# Cytoplasmic dynein 2 light intermediate chain 1 (Dync2li1) in Rattus norvegicus

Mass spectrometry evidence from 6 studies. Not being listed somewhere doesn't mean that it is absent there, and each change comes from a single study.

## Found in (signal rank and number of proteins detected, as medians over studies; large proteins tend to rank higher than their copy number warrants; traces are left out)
- spermatocytes — #1200 of 4300 (1 study)
- spermatids — #1400 of 4200 (1 study)
- testis — #1600 of 2900 (3 studies, 1300 to 3600)
- neurointermediate lobe of pituitary — #4800 of 7400 (2 studies, 4500 to 5100)